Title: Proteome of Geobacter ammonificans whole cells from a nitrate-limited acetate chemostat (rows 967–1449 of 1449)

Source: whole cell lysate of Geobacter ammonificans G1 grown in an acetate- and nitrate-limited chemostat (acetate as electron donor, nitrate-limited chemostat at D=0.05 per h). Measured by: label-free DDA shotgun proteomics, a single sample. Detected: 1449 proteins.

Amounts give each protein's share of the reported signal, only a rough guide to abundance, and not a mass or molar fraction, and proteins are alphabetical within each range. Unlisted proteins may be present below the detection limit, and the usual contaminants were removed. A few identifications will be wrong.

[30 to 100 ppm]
50S ribosomal subunit protein L34 (45537759); Methyltransferase type 11 (45537828); putative Histidine kinase (45537832); Response regulator receiver protein (45537917); Flagellar assembly protein FliH (45537924); conserved protein of unknown function (45537931); Alanine racemase (45538062); Thiamine biosynthesis bifunctional protein ThiED (45538063); Biopolymer transport protein ExbD (45538076); conserved protein of unknown function (45538088); Superfamily I DNA/RNA helicase (45538089); Integral membrane sensor hybrid histidine kinase (45538099); putative enoyl-CoA hydratase 1 (45538118); Anti-sigma-28 factor FlgM (45538139); PfkB domain protein (45538153); Maf-like protein GM21_1532 (45538237).
conserved exported protein of unknown function (45538239); putative endonuclease 4 (45538255); Mechanosensitive ion channel family protein (45538266); FAD-dependent pyridine nucleotide-disulfide oxidoreductase family protein (45538270); Anti-sigma factor antagonist (45538273); Metal dependent phosphohydrolase (45538305); Transcriptional regulator XRE family (45538349); Methyl-accepting chemotaxis sensory transducer (fragment) (45538353); Isochorismatase hydrolase (45538387); GCN5-related N-acetyltransferase (45538401); Uncharacterized 37.6 kDa protein in cld 5'region (45538436); Heat shock protein Hsp20 (45538452); 30S ribosomal protein S12 (45538518); 2-oxoglutarate dehydrogenase E1 component (45538599); CRISPR-associated protein Cas5 family (45538668); L-isoaspartate protein carboxylmethyltransferase type II (45538718).
undecaprenyl pyrophosphate synthase (45538770); Peptide-methionine (S)-S-oxide reductase (45538781); FHA domain containing protein (45538789); Carboxynorspermidine/carboxyspermidine decarboxylase (45538790); Ribosome-binding factor A (45538799); Ribosome maturation factor RimP (45538803); conserved exported protein of unknown function (45538884); Acyl-protein synthetase LuxE (45538889); Methyltransferase type 12 (45538922); conserved protein of unknown function (45538938); Ferric uptake regulation protein (45538982); putative anti-sigma regulatory factor serine/threonine protein kinase (45538992); putative Cytochrome c family protein (45539055); Chemotaxis protein CheY homolog (45539101); CheW protein (45539105); putative Lipoprotein (45539110).
putative Chemotaxis protein histidine kinase-like protein (45539140); putative Response regulator receiver protein (45539153); 2-nitropropane dioxygenase NPD (45539204); conserved protein of unknown function (45539239); Rhodanese-like protein (45539372); UDP-3-O-[3-hydroxymyristoyl] N-acetylglucosamine deacetylase (45539380); conserved protein of unknown function (45539384); putative Histidine kinase (45539412); 23S rRNA (guanosine-2'-O-)-methyltransferase RlmB (45539434); Peptidase M48 Ste24p (45539436); phenylalanine tRNA synthetase alpha subunit (45539450); Anti-sigma factor antagonist (45539540); conserved protein of unknown function (45539600); conserved protein of unknown function (45539618); NLP/P60 protein (45539658); conserved protein of unknown function (45539660).
conserved protein of unknown function (45539691); DNA polymerase I (45539742); Endoribonuclease YbeY (45539748); Phosphoribosyl-ATP pyrophosphatase (45539764); imidazole glycerol phosphate synthase glutamine amidotransferase subunit with HisF (45539767); putative Diguanylate cyclase (45539789); Outer membrane protein OprM (45539817); NADH dehydrogenase (Ubiquinone) 24 kDa subunit (45539828); Dihydroorotate dehydrogenase B (NAD(+)) electron transfer subunit (45539843); conserved protein of unknown function (45539860); bifunctional cobinamide kinase and cobinamide phosphate guanylyltransferase (45539864); conserved protein of unknown function (45539871); Pyridoxal-dependent decarboxylase (45539875); conserved protein of unknown function (45539978); Response regulator receiver modulated diguanylate cyclase (45539980); conserved protein of unknown function (45539982).
Lytic transglycosylase catalytic (45540000); DNA repair protein RecN (45540091); exported protein of unknown function (45540107); NADH:ubiquinone oxidoreductase membrane subunit H (45540140); General secretion pathway protein A (45540276); protein of unknown function (45540288); Hydrogenase expression/formation protein HypE (45540311); conserved exported protein of unknown function (45540342); conserved protein of unknown function (45540367); ATP synthase gamma chain (45540389); toluene transporter subunit: ATP-binding component of ABC superfamily (45540400); 3-methyl-adenine DNA glycosylase I constitutive (45540442); Pyridoxamine 5'-phosphate oxidase-related FMN-binding protein (45540468); exported protein of unknown function (45540550); protein of unknown function (45540551); 3'-5' exonuclease (45540629).
Cyclic dehypoxanthine futalosine synthase (45540630); Membrane protein insertase YidC (45540636).

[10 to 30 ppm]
chromosomal replication initiator protein DnaA DNA-binding transcriptional dual regulator (45537761); conserved protein of unknown function (45537770); Two component transcriptional regulator winged helix family (45537773); putative Peptidoglycan-binding LysM (45537774); conserved protein of unknown function (45537817); putative Glycerol-3-phosphate dehydrogenase (45537860); conserved protein of unknown function (45537866); protein of unknown function (45537867); Short-chain dehydrogenase/reductase SDR (45537873); conserved protein of unknown function (45537889); ADP-L-glycero-D-manno-heptose-6-epimerase (45537895); Tetratricopeptide domain protein (45537918); Flagellar hook capping protein (45537929); Flagellar basal body rod protein (45537944); flagellar component of cell-distal portion of basal-body rod (45537945); RNP-1 like RNA-binding protein (45537963); 45537976; protein of unknown function (45537978); conserved protein of unknown function (45538002); conserved protein of unknown function (45538014); PpiC-type peptidyl-prolyl cis-trans isomerase (45538026); UspA domain protein (45538044); conserved protein of unknown function (45538047); Carbamoyltransferase hypF2 (45538053); conserved protein of unknown function (45538055); DNA-binding membrane protein required for chromosome resolution and partitioning (fragment) (45538079); conserved exported protein of unknown function (45538098); ABC-type uncharacterized transport system periplasmic component-like protein (45538102); D-isomer specific 2-hydroxyacid dehydrogenase NAD-binding (45538112); Sulfoxide reductase catalytic subunit YedY (45538115).
Cob(I)alamin adenosyltransferase (45538125); Efflux transporter RND family MFP subunit (45538146); conserved protein of unknown function (45538160); Peptidoglycan-binding LysM (45538170); putative Subtilisin (45538171); Peptidase M16 domain protein (45538174); Histidine triad (HIT) protein (45538175); putative esterase AF_2264 (45538180); 4-hydroxythreonine-4-phosphate dehydrogenase (45538208); ROK family protein (45538220); conserved protein of unknown function (45538238); Silent information regulator protein Sir2 (45538251); Aminotransferase class I and II (45538261); GTP cyclohydrolase FolE2 (45538263); conserved exported protein of unknown function (45538265); Acetyl-CoA acetyltransferase-like protein (45538307); PHP domain protein (45538310); conserved protein of unknown function (45538315); Bifunctional ligase/repressor BirA (45538320); Acetoacetate metabolism regulatory protein AtoC (45538339); conserved exported protein of unknown function (45538344); Uncharacterized RNA pseudouridine synthase Caur_0901 (45538346); 2-alkenal reductase (45538348); Organic solvent tolerance protein (45538357); Radical SAM domain protein (45538358); Carbonate dehydratase (45538386); conserved protein of unknown function (45538393); Acetoacetate metabolism regulatory protein AtoC (45538403); conserved protein of unknown function (45538405); conserved exported protein of unknown function (45538407).
Two component transcriptional regulator winged helix family (45538411); ADP-heptose--lipopolysaccharide heptosyltransferase (45538422); Lipopolysaccharide core biosynthesis glycosyltransferase KdtX (45538425); conserved protein of unknown function (45538428); Lipopolysaccharide heptosyltransferase II (45538437); conserved protein of unknown function (45538457); outer membrane-specific lipoprotein transporter subunit (45538464); Lipid-A-disaccharide synthase (45538472); DNA mismatch repair protein MutL (45538491); conserved protein of unknown function (45538499); Exonuclease RNase T and DNA polymerase III (45538502); Ribosomal large subunit pseudouridine synthase B (45538504); 30S ribosomal protein S13 (45538548); 30S ribosomal protein S11 (45538549); protein of unknown function (45538576); conserved protein of unknown function (45538578); putative dihydroflavonol-4-reductase (45538602); Squalene--hopene cyclase (45538603); GTP-binding protein (45538621); Peptidoglycan-binding LysM (45538624); conserved protein of unknown function (45538643); putative lipopolysaccharide transport protein B: ATP-binding component of ABC superfamily (45538647); RNA polymerase sigma S (sigma 38) factor (45538717); broad specificity 5'(3')-nucleotidase and polyphosphatase (45538719); MiaB-like tRNA modifying enzyme (45538725); Metal dependent phosphohydrolase (45538751); Hydrolase TatD family (45538758); PilT protein domain protein (45538777); conserved protein of unknown function (45538782); Serine/threonine protein kinase with Chase2 sensor (45538787).
Protein serine/threonine phosphatase (45538788); Biosynthetic arginine decarboxylase (45538793); Sporulation domain protein (45538804); conserved protein of unknown function (45538820); conserved protein of unknown function (45538821); 2-hydroxyglutarate dehydrogenase (45538877); putative anti-sigma regulatory factor serine/threonine protein kinase (45538891); conserved membrane protein of unknown function (45538895); putative GTP-binding protein (45538908); Transcriptional regulator LysR family (45538914); transporter subunit: ATP-binding component of ABC superfamily (45538960); ParA family protein (45538965); Cytochrome b (45538979); 30S ribosomal protein S20 (45538986); Competence protein (45539020); Cysteine desulfurase family protein (45539065); Ribosomal RNA small subunit methyltransferase A (45539068); putative acid--amine ligase YgiC (45539090); 5 10-methylenetetrahydrofolate reductase (45539093); 45539103; Chemotaxis protein methyltransferase (45539107); Cyclic pyranopterin monophosphate synthase (45539117); conserved protein of unknown function (45539124); Diguanylate phosphodiesterase (45539135); putative Histidine kinase (45539145); fused chemotaxis regulator (45539146); Chemotaxis protein methyltransferase (45539147); Response regulator receiver protein (45539148); putative Response regulator receiver sensor signal transduction histidine kinase (45539169); transcriptional repressor of nrd genes (45539171).
PTSINtr with GAF domain PtsP (45539180); Transcriptional regulator LysR family (45539190); Aspartate carbamoyltransferase (45539200); Beta-ketoacyl synthase (45539206); conserved protein of unknown function (45539208); ABC transporter related protein (45539219); conserved exported protein of unknown function (45539224); Beta-lactamase (45539225); conserved protein of unknown function (45539231); ATP-dependent DNA helicase component of RuvABC resolvasome (45539233); Nod factor export ATP-binding protein I (45539270); putative Histidine kinase (45539296); conserved protein of unknown function (45539397); Carboxymuconolactone decarboxylase family protein (45539407); putative Diguanylate cyclase (45539409); Response regulator receiver modulated diguanylate cyclase with PAS/PAC sensor (45539411); methionine sulfoxide reductase B (modular protein) (45539414); HNH nuclease (45539430); conserved hypothetical protein (45539431); Thymidylate kinase (45539440); Tetratricopeptide TPR_2 repeat protein (45539445); Riboflavin biosynthesis protein RibF (45539463); Dihydropteroate synthase (45539491); Multi-sensor hybrid histidine kinase (fragment) (45539496); Mutual gliding-motility protein MglA (45539500); NUDIX hydrolase (45539505); Ribosome maturation factor RimM (45539512); conserved protein of unknown function (45539517); putative ATPase (45539523); Single-stranded-DNA-specific exonuclease RecJ (45539585).
protein of unknown function (45539588); 2'-5' RNA ligase (45539603); Transcriptional regulator MarR family (45539623); DNA-cytosine methyltransferase (45539647); conserved exported protein of unknown function (45539682); Thiamine-monophosphate kinase (45539689); Peptidoglycan-binding domain 1 protein (45539696); conserved exported protein of unknown function (45539697); Cytochrome c family protein (45539698); Periplasmic solute binding protein (45539725); UbiD family decarboxylase (45539727); CBS domain containing protein (45539749); GTPase involved in cell partioning and DNA repair (45539757); Glutamate 5-kinase (45539758); RNA polymerase sigma 70 (sigma D) factor (45539760); peptide chain release factor RF-1 (45539775); PAS modulated sigma54 specific transcriptional regulator Fis family (45539781); Ferredoxin-type protein NapH/MauN family (45539785); conserved exported protein of unknown function (45539786); 4Fe-4S ferredoxin iron-sulfur binding domain protein (45539787); Phospholipid/glycerol acyltransferase (45539801); Glutamate racemase (45539831); Alpha-ribazole phosphatase (45539859); Thioesterase superfamily (45539867); pantothenate synthetase (45539874); conserved protein of unknown function (45539877); Acylphosphatase (45539881); Rhodanese domain protein (45539888); ABC transporter substrate-binding protein (45539892); NLPA lipoprotein (45539898).
cysteine synthase A O-acetylserine sulfhydrolase A subunit (45539909); Dephospho-CoA kinase (45539923); Holliday junction ATP-dependent DNA helicase RuvA (45539934); component of RuvABC resolvasome endonuclease (45539935); Peptide methionine sulfoxide reductase MsrA (45539936); conserved hypothetical protein (45539937); Cyclic nucleotide-binding protein (45539946); Response regulator (CheY-like receiver and HD-GYP domain containing protein) (45539968); putative Response regulator receiver modulated metal dependent phosphohydrolase (45539969); Methyl-accepting chemotaxis sensory transducer (45539974); putative Diguanylate cyclase (45539984); N utilization substance protein B homolog (45539987); N-(5'-phosphoribosyl)anthranilate isomerase (45539990); Methyl-accepting chemotaxis sensory transducer with GAF sensor (45540007); putative Polysaccharide deacetylase (45540037); conserved membrane protein of unknown function (45540044); Ni/Fe-hydrogenase b-type cytochrome subunit (45540058); Outer membrane lipoprotein carrier protein LolA (45540101); Oxidoreductase FAD/NAD(P)-binding domain protein (45540126); putative GTP cyclohydrolase 1 type 2 (45540160); conserved protein of unknown function (45540162); S-adenosyl-dependent methyltransferase activity on membrane-located substrates (45540164); UDP-N-acetylenolpyruvoylglucosamine reductase (45540174); Lon protease (45540183); NAD-dependent epimerase/dehydratase (45540228); Oxidoreductase aldo/keto reductase family protein (45540256); Methyltransferase domain family (45540258); protein of unknown function (45540290); Uroporphyrinogen-III synthase / uroporphyrinogen-III C-methyltransferase (45540292); Response regulator receiver modulated diguanylate cyclase (45540294).
DNA-binding response regulator in two-component regulatory system with PhoR (or CreC) (45540304); Cys-tRNA(Pro)/Cys-tRNA(Cys) deacylase (45540315); Thiamin biosynthesis protein ThiI-related adenine nucleotide alpha hydrolase superfamily protein (45540325); conserved protein of unknown function (45540352); putative Fibronectin type III domain protein (45540358); Polysaccharide deacetylase (45540364); Propionyl-CoA carboxylase (45540372); Transcriptional regulator XRE family (45540373); DNA topoisomerase 1 (45540377); Uncharacterized protease YrrO (45540381); Response regulator receiver modulated diguanylate cyclase/phosphodiesterase with PAS/PAC sensor(S) (45540423); Response regulator receiver protein (45540437); TPR repeat-containing protein (45540438); Arginase (45540464); Cupin 2 conserved barrel domain protein (45540477); Flavoredoxin (45540479); Type IV pilus assembly PilZ (45540517); exported protein of unknown function (45540549); UbiD family decarboxylase (45540571); conserved protein of unknown function (45540582); 33 kDa chaperonin (45540590); DNA polymerase III subunits gamma and tau (45540596); molybdopterin biosynthesis protein C (45540605); Molybdopterin adenylyltransferase (45540606); conserved protein of unknown function (45540611); Ribonuclease Y (45540613); conserved protein of unknown function (45540614); SAM-dependent methyltransferase-like protein (45540617); Uncharacterized ABC transporter ATP-binding protein YknY (45540622); undecaprenyl phosphate-L-Ara4FN transferase (45540628).
Acyl-CoA thioester hydrolase YbgC (45540631).

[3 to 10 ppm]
DNA gyrase (type II topoisomerase) subunit A (45537765); Response regulator receiver (45537776); putative Cellulose biosynthesis protein BcsG (45537790); ATP-dependent DNA helicase PcrA (45537799); PAS/PAC sensor hybrid histidine kinase (fragment) (45537830); Protease HtpX homolog (45537835); Peptide deformylase (45537842); conserved protein of unknown function (45537877); conserved protein of unknown function (45537885); Phage SPO1 DNA polymerase-related protein (45537886); Flagellar basal-body rod protein FlgC (45537920); conserved protein of unknown function (45537985); Helicase C-terminal domain protein (45537986); Radical SAM domain protein (45537990).
Ubiquinone/menaquinone biosynthesis C-methyltransferase UbiE (45537996); conserved protein of unknown function (45538022); uracil phosphoribosyltransferase (45538033); protein required for maturation of hydrogenases (45538051); Efflux transporter RND family MFP subunit (45538071); Transcriptional regulatory protein ZraR (45538129); Response regulator receiver protein (45538157); conserved protein of unknown function (45538186); conserved protein of unknown function (45538295); Imidazole glycerol phosphate synthase subunit HisF (45538335); Efflux transporter RND family MFP subunit (45538342); Glycosyl transferase family 2 (45538424); Sugar transferase (45538429); conserved protein of unknown function (45538430).
Lipid A export ATP-binding/permease protein MsbA (45538434); Copper-exporting P-type ATPase A (45538442); Ribonuclease Rne/Rng family (45538461); Lipoprotein releasing system transmembrane protein LolC/E family (45538463); ErfK/YbiS/YcfS/YnhG family protein (45538497); PilT protein domain protein (45538579); Queuine tRNA-ribosyltransferase (45538611); putative Histidine kinase (45538750); Archaeal glutamate synthase (45538817); RND efflux system outer membrane lipoprotein NodT family (45538824); putative signal-transduction protein with CBS domains (45538825); Alpha alpha-trehalose-phosphate synthase (UDP-forming) (45538858); Type IV pilus assembly PilZ (45538868); CMP/dCMP deaminase zinc-binding (45538883).
ATP-dependent RNA helicase RhlB (45538893); putative rRNA methyltransferase YqxC (45539039); fragment of bifunctional protein (45539044); tRNA N6-adenosine threonylcarbamoyltransferase (45539067); Two component transcriptional regulator LuxR family (45539079); conserved protein of unknown function (45539096); Chemotaxis response regulator protein-glutamate methylesterase 2 (45539108); MCP methyltransferase CheR-type (45539155); Methyl-accepting chemotaxis sensory transducer with Cache sensor (45539164); putative PAS/PAC sensor hybrid histidine kinase (45539168); Alpha/beta hydrolase fold (45539214); conserved protein of unknown function (45539268); conserved exported protein of unknown function (45539275); N-6 DNA methylase (45539333).
Filamentation induced by cAMP protein Fic (45539336); Rubrerythrin (45539337); Acetoacetate metabolism regulatory protein AtoC (45539353); Holo-[acyl-carrier-protein] synthase (45539371); Bacterial extracellular solute-binding protein (45539378); ABC transporter related (45539386); putative Histidine kinase (45539410); AMP-dependent synthetase and ligase (45539438); DNA polymerase III delta prime subunit (45539441); General secretion pathway protein F (45539471); conserved protein of unknown function (45539479); Response regulator receiver protein (45539498); ATP-binding region ATPase-like:Histidine kinase A N-terminal (45539503); exported protein of unknown function (45539543).
leucine/isoleucine/valine transporter subunit (45539555); Tetratricopeptide TPR_2 repeat protein (45539568); SpoIID/LytB domain protein (45539578); conserved protein of unknown function (45539604); Type IV pilus assembly PilZ (45539637); Outer membrane lipoprotein Blc (45539640); putative FMN-dependent polypeptide cyclic thioester oxidase (45539641); Cobyrinic acid A C-diamide synthase (45539683); Diguanylate phosphodiesterase (45539706); putative enzyme (45539709); conserved protein of unknown function (45539716); Acetoacetate metabolism regulatory protein AtoC (45539729); TRAP dicarboxylate transporter DctM subunit (45539735); DNA primase (45539761).
Diguanylate cyclase/phosphodiesterase with PAS/PAC sensor(S) (fragment) (45539798); Endonuclease MutS2 (45539804); Heat-inducible transcription repressor HrcA (45539833); Phosphomethylpyrimidine synthase (45539866); 3-methyl-2-oxobutanoate hydroxymethyltransferase (45539873); putative adenylyltransferase HVO_0558 (45539919); putative RNA methylase (45539924); Cobalt-precorrin-3 C17-methyltransferase and adenosylcobyric acid synthase (45539947); Pseudouridine synthase (45539965); conserved protein of unknown function (45539976); Alpha-2-macroglobulin domain protein (45540122); Alpha amylase catalytic region (45540155); Radical SAM domain protein (45540180); NAD-dependent epimerase/dehydratase (45540185).
tRNA 2-thiocytidine biosynthesis protein TtcA (45540208); Haloacid dehalogenase domain protein hydrolase (45540222); DNA-binding response regulator in two-component regulatory system with KdpD (45540235); putative Glycosyl transferase group 1 (45540259); protein of unknown function (45540281); protein of unknown function (45540282); L-threonine-O-3-phosphate decarboxylase (45540307); Integral membrane sensor signal transduction histidine kinase (45540328); conserved protein of unknown function (45540337); conserved hypothetical protein (45540378); Smr protein/MutS2 (45540436); conserved protein of unknown function (45540443); AAA family ATPase (45540459); Proline dehydrogenase and Delta-1-pyrroline-5-carboxylate dehydrogenase (45540463).
conserved protein of unknown function (45540465); Transcriptional regulatory protein ZraR (45540495); hydrogenase 2 small subunit (45540496); conserved exported protein of unknown function (45540505); tRNA threonylcarbamoyladenosine dehydratase (45540510); Tetratricopeptide TPR_2 repeat protein (45540526); conserved protein of unknown function (45540527); Beta-lactamase domain protein (45540552); putative phytochrome sensor protein (45540553); CheA signal transduction histidine kinase (45540579); Recombination protein RecR (45540593).

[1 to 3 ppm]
Threonine dehydratase (45537800); Diguanylate cyclase/phosphodiesterase (45538207); putative alcohol dehydrogenase AdhA (45538325); Tryptophan synthase alpha chain (45538354); glycerol kinase (45538460); conserved protein of unknown function (45538721); putative calcium-transporting ATPase (45538936); 4-alpha-glucanotransferase (45538937); CMP/dCMP deaminase zinc-binding (45539170); Uncharacterized AAA family ATPase y4kL (45539229); Ribosomal RNA small subunit methyltransferase I (45539376); conserved protein of unknown function (45539383); Diguanylate phosphodiesterase (45539802); conserved protein of unknown function (45540117); Multi-sensor signal transduction histidine kinase (45540305); membrane ATPase/protein kinase (45540368); Transcription-repair-coupling factor (45540420).

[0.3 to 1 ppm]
putative Fe-S containing enzyme (45538151); putative signal-transduction protein with CBS domains (45538860); Sensor histidine kinase response receiver 4HB_MCP_1 and GAF domain-containing (45539570).

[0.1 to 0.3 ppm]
ATP-dependent DNA helicase PcrA/UvrD/Rep family (45540635).